Title: Rattus norvegicus RNA-binding protein 10 (Rbm10) [P70501]

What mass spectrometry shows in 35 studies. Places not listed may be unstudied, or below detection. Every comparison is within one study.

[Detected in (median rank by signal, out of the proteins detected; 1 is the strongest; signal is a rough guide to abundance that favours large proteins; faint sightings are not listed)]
  R28 cells  #260 of 4200 (1 study)
  heart primordium  #940 of 7200 (1 study)
  primitive heart tube  #1200 of 7100 (1 study)
  INS-1 cells  #1100 of 5000 (1 study)
  INS-1 832/13 cells  #990 of 3200 (1 study)
  INS-1E cells  #1600 of 6300 (2 studies, 1300 to 1800)
  oligodendrocyte precursor cells  #1400 of 3400 (1 study)
  thymus  #1500 of 3800 (1 study)
  atrial cardiomyocytes  #1700 of 4400 (1 study)
  spleen  #1400 of 2600 (1 study)
  bone marrow mesenchymal stromal cells  #2300 of 7300 (1 study)
  cerebellum molecular layer  #2100 of 5100 (1 study)
  spinal cord  #2400 of 6000 (2 studies, 1400 to 3400)
  cardiomyocytes  #2200 of 4700 (2 studies, 2000 to 2400)
  neurointermediate lobe of pituitary  #3100 of 7400 (2 studies, 2600 to 3500)
  cultured neuronal cells  #3000 of 6300 (1 study)
  PC12 cells  #2400 of 3700 (2 studies, 2400 to 2500)
  NR8383 cells  #3100 of 6000 (1 study)
  kidney tubules  #3200 of 5900 (1 study)
  liver  #2500 of 3500 (5 studies, 1800 to 3300)
  prostate  #2600 of 3900 (1 study)
  cerebellar white matter  #3000 of 4900 (1 study)
  kidney  #3800 of 7600 (2 studies, 3500 to 4100)
  heart  #3600 of 6700 (1 study)
  glomerulus  #3400 of 6200 (1 study)
  cortical neurons  #3100 of 4700 (1 study)
  submandibular gland  #3100 of 4700 (1 study)
  hippocampus  #4200 of 8500 (2 studies, 3500 to 4800)

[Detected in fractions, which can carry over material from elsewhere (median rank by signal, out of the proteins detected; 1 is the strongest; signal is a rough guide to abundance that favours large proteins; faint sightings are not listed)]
  INS-1E cells, nucleus  #470 of 9300 (1 study)
  INS-1E cells, membranes  #1300 of 9300 (1 study)

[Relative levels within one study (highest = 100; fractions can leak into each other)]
  fractions of INS-1E cells: nucleus 100, membranes 16, whole 12, cytoplasm 1

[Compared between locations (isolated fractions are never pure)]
  cytoplasm vs total lysate [Rattus norvegicus INS-1E cells]: 19-fold lower (n=3)
  nucleus vs total lysate [Rattus norvegicus INS-1E cells]: 7.7-fold higher (n=3)

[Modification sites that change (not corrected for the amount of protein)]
  S658 phosphorylation (P70501): hyperosmotic stress vs untreated [differentiated rat L6 myotubes]: 2.5-fold lower (n=3)
  S660 phosphorylation (P70501): hyperosmotic stress vs untreated [differentiated rat L6 myotubes]: 2.5-fold lower (n=3)